## Partners of a dsRNA-binding-deficient ADAR1 p150 mutant in human Flp-In T-REx 293 cells [1-142 of 285]

The p150 isoform of ADAR1 is the interferon-inducible, mostly cytoplasmic form of this adenosine-to-inosine RNA-editing enzyme. The EAA mutant carries substitutions in its dsRNA-binding domains that abolish binding to double-stranded RNA. The Strep II-tagged p150 EAA mutant was pulled down from untreated human Flp-In T-REx 293 cells and compared with a Strep-tagged GFP control.

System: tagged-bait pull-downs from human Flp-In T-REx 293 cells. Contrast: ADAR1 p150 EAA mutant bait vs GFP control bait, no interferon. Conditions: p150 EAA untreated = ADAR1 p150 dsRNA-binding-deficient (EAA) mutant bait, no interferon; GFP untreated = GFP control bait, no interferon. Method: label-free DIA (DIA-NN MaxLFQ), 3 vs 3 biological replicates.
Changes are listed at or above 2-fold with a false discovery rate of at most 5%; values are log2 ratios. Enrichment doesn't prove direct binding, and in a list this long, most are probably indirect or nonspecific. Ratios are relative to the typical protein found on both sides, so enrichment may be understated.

Of 2065 proteins tested, 285 were enriched.

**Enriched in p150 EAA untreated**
DNAJC11 (DnaJ homolog subfamily C member 11): +5.5, 3/3 agree; BAG2 (BAG family molecular chaperone regulator 2): +4.9, 3/3 agree; CAD (Multifunctional protein CAD): +4.2, 3/3 agree; STUB1 (E3 ubiquitin-protein ligase CHIP): +4.0, 3/3 agree; PGAM5 (Serine/threonine-protein phosphatase PGAM5, mitochondrial): +3.4, 3/3 agree; DHX30 (ATP-dependent RNA helicase DHX30): +3.2, 3/3 agree; AP3M2/AP3M1 (AP-3 complex subunit mu-2): +3.1, 3/3 agree; USP9X (Ubiquitin carboxyl-terminal hydrolase 9X): +3.1, 3/3 agree; HSPA1L (Heat shock 70 kDa protein 1-like): +3.1, 3/3 agree; HNRNPR (Heterogeneous nuclear ribonucleoprotein R): +3.0, 3/3 agree; HSPA6 (Heat shock 70 kDa protein 6): +3.0, 3/3 agree; HSPA1A/HSPA1B (Heat shock 70 kDa protein 1A): +3.0, 3/3 agree.
EIF2B3 (Translation initiation factor eIF2B subunit gamma): +2.9, 3/3 agree; DHX9 (ATP-dependent RNA helicase A): +2.9, 3/3 agree; HSPA2 (Heat shock-related 70 kDa protein 2): +2.7, 3/3 agree; ELP1 (Elongator complex protein 1): +2.7, 3/3 agree; AP3S1 (AP-3 complex subunit sigma-1): +2.7, 3/3 agree; ILF3 (Interleukin enhancer-binding factor 3): +2.7, 3/3 agree; TRMT1 (tRNA (guanine(26)-N(2))-dimethyltransferase): +2.7, 3/3 agree; MATR3 (Matrin-3): +2.7, 3/3 agree; CPVL (Probable serine carboxypeptidase CPVL): +2.6, 3/3 agree; SMC1A (Structural maintenance of chromosomes protein 1A): +2.6, 3/3 agree; ERLIN2 (Erlin-2): +2.6, 3/3 agree; LGALS3BP (Galectin-3-binding protein): +2.6, 3/3 agree.
MAP4 (Microtubule-associated protein 4): +2.5, 3/3 agree; LARP1B/LARP1 (La-related protein 1B): +2.5, 3/3 agree; SMC3 (Structural maintenance of chromosomes protein 3): +2.5, 3/3 agree; SYNCRIP (Heterogeneous nuclear ribonucleoprotein Q): +2.4, 3/3 agree; XRCC3 (DNA repair protein XRCC3): +2.4, 3/3 agree; ELAC2 (Zinc phosphodiesterase ELAC protein 2): +2.4, 3/3 agree; EIF2B4 (Translation initiation factor eIF2B subunit delta): +2.4, 3/3 agree; DLAT (Dihydrolipoyllysine-residue acetyltransferase component of pyruvate dehydrogenase complex, mitochondrial): +2.3, 3/3 agree; DDRGK1 (DDRGK domain-containing protein 1): +2.3, 3/3 agree; PDCD4 (Programmed cell death protein 4): +2.3, 3/3 agree; POLR2C (DNA-directed RNA polymerase II subunit RPB3): +2.2, 3/3 agree; IMMT (MICOS complex subunit MIC60): +2.2, 3/3 agree.
EIF4G1 (Eukaryotic translation initiation factor 4 gamma 1): +2.2, 3/3 agree; ILF2 (Interleukin enhancer-binding factor 2): +2.2, 3/3 agree; KLC1 (Kinesin light chain 1): +2.2, 3/3 agree; HSPA8 (Heat shock cognate 71 kDa protein): +2.2, 3/3 agree; SMC4 (Structural maintenance of chromosomes protein 4): +2.1, 3/3 agree; FTH1 (Ferritin heavy chain): +2.1, 3/3 agree; SLC38A1 (Sodium-coupled neutral amino acid symporter 1): +2.1, 3/3 agree; EDC4 (Enhancer of mRNA-decapping protein 4): +2.1, 3/3 agree; P4HA1 (Prolyl 4-hydroxylase subunit alpha-1): +2.1, 3/3 agree; MSI2 (RNA-binding protein Musashi homolog 2): +2.1, 3/3 agree; RRP1 (Ribosomal RNA processing protein 1 homolog A): +2.1, 3/3 agree; RCN2 (Reticulocalbin-2): +2.1, 3/3 agree.
DYNC1H1 (Cytoplasmic dynein 1 heavy chain 1): +2.0, 3/3 agree; DHX40 (Probable ATP-dependent RNA helicase DHX40): +2.0, 3/3 agree; IGF2BP3 (Insulin-like growth factor 2 mRNA-binding protein 3): +2.0, 3/3 agree; CHCHD3 (MICOS complex subunit MIC19): +2.0, 3/3 agree; DYNC1LI1 (Cytoplasmic dynein 1 light intermediate chain 1): +2.0, 3/3 agree; HNRNPUL1 (Heterogeneous nuclear ribonucleoprotein U-like protein 1): +2.0, 3/3 agree; DNMT1 (DNA (cytosine-5)-methyltransferase 1): +2.0, 3/3 agree; IGF2BP1 (Insulin-like growth factor 2 mRNA-binding protein 1): +2.0, 3/3 agree; SAMM50 (Sorting and assembly machinery component 50 homolog): +2.0, 3/3 agree; EPRS1 (Bifunctional glutamate/proline--tRNA ligase): +2.0, 3/3 agree; NUP133 (Nuclear pore complex protein Nup133): +2.0, 3/3 agree; LARP4B (La-related protein 4B): +2.0, 3/3 agree.
MRPS9 (Small ribosomal subunit protein uS9m): +2.0, 3/3 agree; KTN1 (Kinectin): +2.0, 3/3 agree; LONP1 (Lon protease homolog, mitochondrial): +1.9, 3/3 agree; EIF4G3/EIF4G1 (Eukaryotic translation initiation factor 4 gamma 3): +1.9, 3/3 agree; RPL5 (Large ribosomal subunit protein uL18): +1.9, 3/3 agree; CKAP4 (Cytoskeleton-associated protein 4): +1.9, 3/3 agree; COPG2 (Coatomer subunit gamma-2): +1.9, 3/3 agree; DAP3 (Small ribosomal subunit protein mS29): +1.9, 3/3 agree; ABCB10 (ATP-binding cassette sub-family B member 10, mitochondrial): +1.9, 3/3 agree; CKAP5 (Cytoskeleton-associated protein 5): +1.9, 3/3 agree; SMC2 (Structural maintenance of chromosomes protein 2): +1.9, 3/3 agree; RPL29 (Large ribosomal subunit protein eL29): +1.9, 3/3 agree.
PRRC2A (Protein PRRC2A): +1.9, 3/3 agree; WDR6 (tRNA (34-2'-O)-methyltransferase regulator WDR6): +1.8, 3/3 agree; G3BP1 (Ras GTPase-activating protein-binding protein 1): +1.8, 3/3 agree; SPNS1 (Protein spinster homolog 1): +1.8, 3/3 agree; NCAPH (Condensin complex subunit 2): +1.8, 3/3 agree; SKIC8 (Superkiller complex protein 8): +1.8, 3/3 agree; LARP1 (La-related protein 1): +1.8, 3/3 agree; UPF1 (Regulator of nonsense transcripts 1): +1.8, 3/3 agree; KIF5B (Kinesin-1 heavy chain): +1.8, 3/3 agree; PRRC2C (Protein PRRC2C): +1.8, 3/3 agree; KRT18 (Keratin, type I cytoskeletal 18): +1.8, 3/3 agree; DCTN1 (Dynactin subunit 1): +1.8, 3/3 agree.
SRP54 (Signal recognition particle subunit SRP54): +1.8, 3/3 agree.

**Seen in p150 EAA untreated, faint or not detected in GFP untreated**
ADAR (Double-stranded RNA-specific adenosine deaminase): 3/3 replicates; BAG5 (BAG family molecular chaperone regulator 5): 3/3 replicates; HDAC1 (Histone deacetylase 1): 3/3 replicates; TOMM40 (Mitochondrial import receptor subunit TOM40 homolog): 3/3 replicates; MRPS16 (Small ribosomal subunit protein bS16m): 3/3 replicates; TRAFD1 (TRAF-type zinc finger domain-containing protein 1): 3/3 replicates; ERLIN1 (Erlin-1): 3/3 replicates; TRIM38 (E3 ubiquitin-protein ligase TRIM38): 3/3 replicates; KEAP1 (Kelch-like ECH-associated protein 1): 3/3 replicates; TRIM27 (Zinc finger protein RFP): 3/3 replicates; NUP210 (Nuclear pore membrane glycoprotein 210): 3/3 replicates; LMAN1 (Protein ERGIC-53): 3/3 replicates; EEF1E1 (Eukaryotic translation elongation factor 1 epsilon-1): 3/3 replicates; MRPL9 (Large ribosomal subunit protein bL9m): 3/3 replicates; SLC25A15 (Mitochondrial ornithine transporter 1): 3/3 replicates; SEC16A (Protein transport protein Sec16A): 3/3 replicates; FKBP11 (Peptidyl-prolyl cis-trans isomerase FKBP11): 3/3 replicates; USP10 (Ubiquitin carboxyl-terminal hydrolase 10): 3/3 replicates; OSGEP (tRNA N6-adenosine threonylcarbamoyltransferase): 3/3 replicates; SKIC2 (Superkiller complex protein 2): 3/3 replicates; MRPS28 (Small ribosomal subunit protein bS1m): 3/3 replicates.
NR2F1/NR2F2 (COUP transcription factor 1): 3/3 replicates; POLR2A (DNA-directed RNA polymerase II subunit RPB1): 3/3 replicates; MEPCE (7SK snRNA methylphosphate capping enzyme): 3/3 replicates; ELP3 (Elongator complex protein 3): 3/3 replicates; MEAF6 (Chromatin modification-related protein MEAF6): 3/3 replicates; WDR36 (WD repeat-containing protein 36): 3/3 replicates; ASCC2 (Activating signal cointegrator 1 complex subunit 2): 3/3 replicates; PRKRA (Interferon-inducible double-stranded RNA-dependent protein kinase activator A): 3/3 replicates; TPR (Nucleoprotein TPR): 3/3 replicates; RBM26 (RNA-binding protein 26): 3/3 replicates; CDC45 (Cell division control protein 45 homolog): 3/3 replicates; MOB4 (MOB-like protein phocein): 3/3 replicates; NCOA5 (Nuclear receptor coactivator 5): 3/3 replicates; EPHX1 (Epoxide hydrolase 1): 3/3 replicates; PRPF31 (U4/U6 small nuclear ribonucleoprotein Prp31): 3/3 replicates; MOV10 (Helicase MOV-10): 3/3 replicates; ITGB1 (Integrin beta-1): 3/3 replicates; LPCAT3 (Lysophospholipid acyltransferase 5): 3/3 replicates; ASCC3 (Activating signal cointegrator 1 complex subunit 3): 3/3 replicates; ERCC2 (General transcription and DNA repair factor IIH helicase subunit XPD): 3/3 replicates; CLTB (Clathrin light chain B): 3/3 replicates.
HLA-B/HLA-C (HLA class I histocompatibility antigen, B alpha chain): 3/3 replicates; NDUFA6 (NADH dehydrogenase [ubiquinone] 1 alpha subcomplex subunit 6): 3/3 replicates; OCRL (Inositol polyphosphate 5-phosphatase OCRL): 3/3 replicates; SF3B6 (Splicing factor 3B subunit 6): 3/3 replicates; KIF11 (Kinesin-like protein KIF11): 3/3 replicates; PDRG1 (p53 and DNA damage-regulated protein 1): 3/3 replicates; DDX20 (Probable ATP-dependent RNA helicase DDX20): 3/3 replicates; PHKG2 (Phosphorylase b kinase gamma catalytic chain, liver/testis isoform): 3/3 replicates; SLC33A1 (Acetyl-coenzyme A transporter 1): 3/3 replicates; POLRMT (DNA-directed RNA polymerase, mitochondrial): 3/3 replicates; DIAPH1 (Protein diaphanous homolog 1): 3/3 replicates; ATXN2 (Ataxin-2): 3/3 replicates; TMEM126B (Complex I assembly factor TMEM126B, mitochondrial): 3/3 replicates; GEMIN5 (Gem-associated protein 5): 3/3 replicates; MLH1 (DNA mismatch repair protein Mlh1): 3/3 replicates.

The Hsp70 chaperone system is prominent, with BAG2, STUB1 (CHIP), HSPA1A/HSPA1B, HSPA6 and HSPA1L all enriched. Some RNA-binding proteins remain enriched at modest levels, including DHX30, DHX9, ILF3 and several hnRNPs, while ribosomal proteins rise only two- to threefold. The mitochondrial proteins DNAJC11 and PGAM5 are also among the top enriched proteins.